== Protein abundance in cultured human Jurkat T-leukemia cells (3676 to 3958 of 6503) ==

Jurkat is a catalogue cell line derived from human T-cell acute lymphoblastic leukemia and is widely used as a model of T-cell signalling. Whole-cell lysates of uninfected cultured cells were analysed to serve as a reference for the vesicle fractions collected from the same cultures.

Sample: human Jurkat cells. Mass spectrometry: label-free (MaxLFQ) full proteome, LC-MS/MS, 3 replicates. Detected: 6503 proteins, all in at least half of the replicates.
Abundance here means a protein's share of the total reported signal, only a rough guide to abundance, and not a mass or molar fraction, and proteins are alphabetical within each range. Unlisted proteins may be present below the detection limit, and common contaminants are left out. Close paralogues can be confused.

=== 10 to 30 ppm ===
ABCB8 (Mitochondrial potassium channel ATP-binding subunit)
ABLIM1 (Actin-binding LIM protein 1)
ACBD5 (Acyl-CoA-binding domain-containing protein 5)
ACOT8 (Acyl-coenzyme A thioesterase 8)
ACTR1B (Beta-centractin)
ADA2 (Adenosine deaminase 2)
ADD3 (Gamma-adducin)
ADPGK (ADP-dependent glucokinase)
AEBP1 (Adipocyte enhancer-binding protein 1)
AFG2B (ATPase family gene 2 protein homolog B)
ANAPC4 (Anaphase-promoting complex subunit 4)
ANAPC5 (Anaphase-promoting complex subunit 5)
ANKMY2 (Ankyrin repeat and MYND domain-containing protein 2)
ANKZF1 (tRNA endonuclease ANKZF1)
APOBEC3C (DNA dC->dU-editing enzyme APOBEC-3C)
APOL2 (Apolipoprotein L2)
ARAP1 (Arf-GAP with Rho-GAP domain, ANK repeat and PH domain-containing protein 1)
ARFIP2 (Arfaptin-2)
ARHGAP19 (Rho GTPase-activating protein 19)
ARMCX3 (Armadillo repeat-containing X-linked protein 3)
ARPC5L (Actin-related protein 2/3 complex subunit 5-like protein)
ATF7 (Cyclic AMP-dependent transcription factor ATF-7)
ATG13 (Autophagy-related protein 13)
ATP11C (Phospholipid-transporting ATPase IG)
ATP5IF1 (ATPase inhibitor, mitochondrial)
AUP1 (Lipid droplet-regulating VLDL assembly factor AUP1)
BACC1 (BPTF-associated chromatin complex component 1)
BAG3 (BAG family molecular chaperone regulator 3)
BECN1 (Beclin-1)
BICD1 (Protein bicaudal D homolog 1)
BIN1 (Myc box-dependent-interacting protein 1)
BLOC1S5 (Biogenesis of lysosome-related organelles complex 1 subunit 5)
BUB1 (Mitotic checkpoint serine/threonine-protein kinase BUB1)
CABIN1 (Calcineurin-binding protein cabin-1)
CACTIN (Splicing factor Cactin)
CCDC117 (Coiled-coil domain-containing protein 117)
CDK8 (Cyclin-dependent kinase 8)
CEP85 (Centrosomal protein of 85 kDa)
CHLSN (Protein cholesin)
CHURC1 (Protein Churchill)
CIR1 (Corepressor interacting with RBPJ 1)
CIT (Citron Rho-interacting kinase)
CIZ1 (Cip1-interacting zinc finger protein)
CKAP2L (Cytoskeleton-associated protein 2-like)
CLTCL1 (Clathrin heavy chain 2)
CMC2 (COX assembly mitochondrial protein 2 homolog)
CNOT6L (CCR4-NOT transcription complex subunit 6-like)
COG4 (Conserved oligomeric Golgi complex subunit 4)
COMMD6 (COMM domain-containing protein 6)
CPSF4 (Cleavage and polyadenylation specificity factor subunit 4)
CRACD (Capping protein-inhibiting regulator of actin dynamics)
CWF19L2 (CWF19-like protein 2)
CXCR4 (C-X-C chemokine receptor type 4)
CYB5R1 (NADH-cytochrome b5 reductase 1)
CYB5R4 (Cytochrome b5 reductase 4)
DAXX (Death domain-associated protein 6)
DCTN6 (Dynactin subunit 6)
DENND10/DENND10P1 (DENN domain-containing protein 10)
DMAC1 (Distal membrane-arm assembly complex protein 1)
DNAJC21 (DnaJ homolog subfamily C member 21)
DNTTIP1 (Deoxynucleotidyltransferase terminal-interacting protein 1)
DTD1 (D-aminoacyl-tRNA deacylase 1)
EIF4EBP1 (Eukaryotic translation initiation factor 4E-binding protein 1)
ELMO2 (Engulfment and cell motility protein 2)
EMC4 (ER membrane protein complex subunit 4)
EMC7 (Endoplasmic reticulum membrane protein complex subunit 7)
ERCC2 (General transcription and DNA repair factor IIH helicase subunit XPD)
ERLEC1 (Endoplasmic reticulum lectin 1)
FADS1 (Acyl-CoA (8-3)-desaturase)
FAM210A (Protein FAM210A)
FAM76B (Protein FAM76B)
FAS (Tumor necrosis factor receptor superfamily member 6)
FASTKD5 (FAST kinase domain-containing protein 5, mitochondrial)
FCHO1 (F-BAR domain only protein 1)
FDX1 (Adrenodoxin, mitochondrial)
FDXR (NADPH:adrenodoxin oxidoreductase, mitochondrial)
FKBP11 (Peptidyl-prolyl cis-trans isomerase FKBP11)
FOXRED1 (FAD-dependent oxidoreductase domain-containing protein 1)
GATC (Glutamyl-tRNA(Gln) amidotransferase subunit C, mitochondrial)
GCSH (Glycine cleavage system H protein, mitochondrial)
GDAP1 (Ganglioside-induced differentiation-associated protein 1)
GFM2 (Ribosome-releasing factor 2, mitochondrial)
GGA3 (ADP-ribosylation factor-binding protein GGA3)
GIMAP6 (GTPase IMAP family member 6)
GIMAP7 (GTPase IMAP family member 7)
GIPC1 (PDZ domain-containing protein GIPC1)
GLA (Alpha-galactosidase A)
GLTP (Glycolipid transfer protein)
GON7 (EKC/KEOPS complex subunit GON7)
GOSR2 (Golgi SNAP receptor complex member 2)
GPS2 (G protein pathway suppressor 2)
GPX1 (Glutathione peroxidase 1)
GRK3 (G protein-coupled receptor kinase 3)
GSDMD (Gasdermin-D)
GSN (Gelsolin)
GSTZ1 (Maleylacetoacetate isomerase)
GTF2H1 (General transcription factor IIH subunit 1)
GTPBP10 (GTP-binding protein 10)
GYPC (Glycophorin-C)
HACL1 (2-hydroxyacyl-CoA lyase 1)
HDAC10 (Polyamine deacetylase HDAC10)
HDAC3 (Histone deacetylase 3)
HDAC4 (Histone deacetylase 4)
HERC1 (Probable E3 ubiquitin-protein ligase HERC1)
HIRA (Protein HIRA)
HUS1 (Checkpoint protein HUS1)
HVCN1 (Voltage-gated hydrogen channel 1)
INTS2 (Integrator complex subunit 2)
IRAK4 (Interleukin-1 receptor-associated kinase 4)
IRF3 (Interferon regulatory factor 3)
JAKMIP1 (Janus kinase and microtubule-interacting protein 1)
KATNA1 (Katanin p60 ATPase-containing subunit A1)
KDSR (3-ketodihydrosphingosine reductase)
KGD4 (Alpha-ketoglutarate dehydrogenase component 4)
KIF3A (Kinesin-like protein KIF3A)
KLC2 (Kinesin light chain 2)
KLC4 (Kinesin light chain 4)
KMT2A (Histone-lysine N-methyltransferase 2A)
KPNA6 (Importin subunit alpha-7)
LAGE3 (EKC/KEOPS complex subunit LAGE3)
LAMTOR4 (Ragulator complex protein LAMTOR4)
LCMT1 (Leucine carboxyl methyltransferase 1)
LDB1 (LIM domain-binding protein 1)
LIG4 (DNA ligase 4)
LRRC40 (Leucine-rich repeat-containing protein 40)
LTN1 (E3 ubiquitin-protein ligase listerin)
MANBA (Beta-mannosidase)
MAP2K7 (Dual specificity mitogen-activated protein kinase kinase 7)
MAP3K20 (Mitogen-activated protein kinase kinase kinase 20)
MARK3 (MAP/microtubule affinity-regulating kinase 3)
MARS2 (Methionine--tRNA ligase, mitochondrial)
MAX (Protein max)
MBD1 (Methyl-CpG-binding domain protein 1)
MEAF6 (Chromatin modification-related protein MEAF6)
MFN1 (Mitofusin-1)
MGME1 (Mitochondrial genome maintenance exonuclease 1)
MIS18A (Protein Mis18-alpha)
MLKL (Mixed lineage kinase domain-like protein)
MMAA (Methylmalonic aciduria type A protein, mitochondrial)
MMTAG2 (Multiple myeloma tumor-associated protein 2)
MRPL2 (Large ribosomal subunit protein uL2m)
MRPL23 (Large ribosomal subunit protein uL23m)
MRPL41 (Large ribosomal subunit protein mL41)
MRPL57 (Large ribosomal subunit protein mL63)
MRPS18A (Large ribosomal subunit protein mL66)
MTA3 (Metastasis-associated protein MTA3)
MTHFS (5-formyltetrahydrofolate cyclo-ligase)
MTR (Methionine synthase)
NADK2 (NAD kinase 2, mitochondrial)
NBEAL2 (Neurobeachin-like protein 2)
NBN (Nibrin)
NCSTN (Nicastrin)
NDE1 (Nuclear distribution protein nudE homolog 1)
NDUFAF1 (Complex I intermediate-associated protein 30, mitochondrial)
NDUFC2 (NADH dehydrogenase [ubiquinone] 1 subunit C2)
NFATC3 (Nuclear factor of activated T-cells, cytoplasmic 3)
NFYC (Nuclear transcription factor Y subunit gamma)
NIBAN1 (Protein Niban 1)
NOP53 (Ribosome biogenesis protein NOP53)
NOP9 (Nucleolar protein 9)
NSMCE2 (E3 SUMO-protein ligase NSE2)
NSUN4 (5-cytosine rRNA methyltransferase NSUN4)
NUDT9 (ADP-ribose pyrophosphatase, mitochondrial)
OAS3 (2'-5'-oligoadenylate synthase 3)
ORMDL1 (ORM1-like protein 1)
OSBPL3 (Oxysterol-binding protein-related protein 3)
OSTC (Oligosaccharyltransferase complex subunit OSTC)
PACS1 (Phosphofurin acidic cluster sorting protein 1)
PANK4 (4'-phosphopantetheine phosphatase)
PCLAF (PCNA-associated factor)
PECAM1 (Platelet endothelial cell adhesion molecule)
PEX5 (Peroxisomal targeting signal 1 receptor)
PGM3 (Phosphoacetylglucosamine mutase)
PHAX (Phosphorylated adapter RNA export protein)
PHC3 (Polyhomeotic-like protein 3)
PHRF1 (PHD and RING finger domain-containing protein 1)
PI4KA (Phosphatidylinositol 4-kinase alpha)
PIK3C3 (Phosphatidylinositol 3-kinase catalytic subunit type 3)
PINX1 (PIN2/TERF1-interacting telomerase inhibitor 1)
PIP4K2C (Phosphatidylinositol 5-phosphate 4-kinase type-2 gamma)
PLP2 (Proteolipid protein 2)
POC1A (POC1 centriolar protein homolog A)
POU2F1 (POU domain, class 2, transcription factor 1)
PPM1B (Protein phosphatase 1B)
PPM1H (Protein phosphatase 1H)
PPP1R11 (E3 ubiquitin-protein ligase PPP1R11)
PPP1R21 (Protein phosphatase 1 regulatory subunit 21)
PPP2CB (Serine/threonine-protein phosphatase 2A catalytic subunit beta isoform)
PPP2R5C (Serine/threonine-protein phosphatase 2A 56 kDa regulatory subunit gamma isoform)
PPP4R1 (Serine/threonine-protein phosphatase 4 regulatory subunit 1)
PPP4R3B (Serine/threonine-protein phosphatase 4 regulatory subunit 3B)
PPP6R2 (Serine/threonine-protein phosphatase 6 regulatory subunit 2)
PRKAR1B (cAMP-dependent protein kinase type I-beta regulatory subunit)
PTPRS (Receptor-type tyrosine-protein phosphatase S)
PUS3 (tRNA pseudouridine(38/39) synthase)
QTRT2 (Queuine tRNA-ribosyltransferase accessory subunit 2)
RAB22A (Ras-related protein Rab-22A)
RAB9A (Ras-related protein Rab-9A)
RABGEF1 (Rab5 GDP/GTP exchange factor)
RALGAPB (Ral GTPase-activating protein subunit beta)
RASSF5 (Ras association domain-containing protein 5)
RFK (Riboflavin kinase)
RIOK2 (Serine/threonine-protein kinase RIO2)
RPP38 (Ribonuclease P protein subunit p38)
RRP36 (Ribosomal RNA processing protein 36 homolog)
RSL24D1 (Probable ribosome biogenesis protein RLP24)
RWDD1 (RWD domain-containing protein 1)
SCAF1 (Splicing factor, arginine/serine-rich 19)
SCAF8 (SR-related and CTD-associated factor 8)
SCAI (Protein SCAI)
SCD5 (Stearoyl-CoA desaturase 5)
SDHC (Succinate dehydrogenase cytochrome b560 subunit, mitochondrial)
SDHD (Succinate dehydrogenase [ubiquinone] cytochrome b small subunit, mitochondrial)
SEC24A (Protein transport protein Sec24A)
SEC61G (Protein transport protein Sec61 subunit gamma)
SENP3 (Sentrin-specific protease 3)
SETD7 (Histone-lysine N-methyltransferase SETD7)
SGO2 (Shugoshin 2)
SLC27A2 (Long-chain fatty acid transport protein 2)
SLC38A2 (Sodium-coupled neutral amino acid symporter 2)
SMAD4 (Mothers against decapentaplegic homolog 4)
SMIM12 (Small integral membrane protein 12)
SMYD2 (N-lysine methyltransferase SMYD2)
SNX15 (Sorting nexin-15)
SPTY2D1 (Protein SPT2 homolog)
SRC (Proto-oncogene tyrosine-protein kinase Src)
SRFBP1 (Serum response factor-binding protein 1)
STAM2 (Signal transducing adapter molecule 2)
STK38 (Serine/threonine-protein kinase 38)
SUGP1 (SURP and G-patch domain-containing protein 1)
SYNGR2 (Synaptogyrin-2)
TAF2 (Transcription initiation factor TFIID subunit 2)
TAF8 (Transcription initiation factor TFIID subunit 8)
TAMM41 (Phosphatidate cytidylyltransferase, mitochondrial)
TAP2 (Antigen peptide transporter 2)
TAPT1 (Transmembrane anterior posterior transformation protein 1 homolog)
TCP11L1 (T-complex protein 11-like protein 1)
TEX10 (Testis-expressed protein 10)
TFB1M (Dimethyladenosine transferase 1, mitochondrial)
TGIF2/TGIF1 (Homeobox protein TGIF2)
TIMMDC1 (Complex I assembly factor TIMMDC1, mitochondrial)
TIPIN (TIMELESS-interacting protein)
TMBIM6 (Bax inhibitor 1)
TMCO6 (Transmembrane and coiled-coil domain-containing protein 6)
TMED1 (Transmembrane emp24 domain-containing protein 1)
TMEM245 (Transmembrane protein 245)
TMEM38B (Trimeric intracellular cation channel type B)
TMUB1 (Transmembrane and ubiquitin-like domain-containing protein 1)
TOR1A (Torsin-1A)
TRAF2 (TNF receptor-associated factor 2)
TRAPPC1 (Trafficking protein particle complex subunit 1)
TRAPPC11 (Trafficking protein particle complex subunit 11)
TRIM27 (Zinc finger protein RFP)
TRMT10A (tRNA methyltransferase 10 homolog A)
TTF1 (Transcription termination factor 1)
TTK (Dual specificity protein kinase TTK)
TXN2 (Thioredoxin, mitochondrial)
TXNDC9 (Thioredoxin domain-containing protein 9)
TYW3 (tRNA wybutosine-synthesizing protein 3 homolog)
UBAC1 (Ubiquitin-associated domain-containing protein 1)
UGDH (UDP-glucose 6-dehydrogenase)
UNC119B (Protein unc-119 homolog B)
UNG (Uracil-DNA glycosylase)
UPF3B (Regulator of nonsense transcripts 3B)
USF2 (Upstream stimulatory factor 2)
USP13 (Ubiquitin carboxyl-terminal hydrolase 13)
UTRN (Utrophin)
VKORC1 (Vitamin K epoxide reductase complex subunit 1)
VKORC1L1 (Vitamin K epoxide reductase complex subunit 1-like protein 1)
VMP1 (Vacuole membrane protein 1)
VPS37A (Vacuolar protein sorting-associated protein 37A)
VTI1A (Vesicle transport through interaction with t-SNAREs homolog 1A)
WDCP (WD repeat and coiled-coil-containing protein)
WDFY1 (WD repeat and FYVE domain-containing protein 1)
WDR76 (WD repeat-containing protein 76)
XPNPEP3 (Xaa-Pro aminopeptidase 3)
ZCCHC7 (Zinc finger CCHC domain-containing protein 7)
ZEB1 (Zinc finger E-box-binding homeobox 1)
ZFC3H1 (Zinc finger C3H1 domain-containing protein)
ZMYND8 (MYND-type zinc finger-containing chromatin reader ZMYND8)
ZNF346 (Zinc finger protein 346)
ZNF740 (Zinc finger protein 740)
ZNG1B (Zinc-regulated GTPase metalloprotein activator 1B)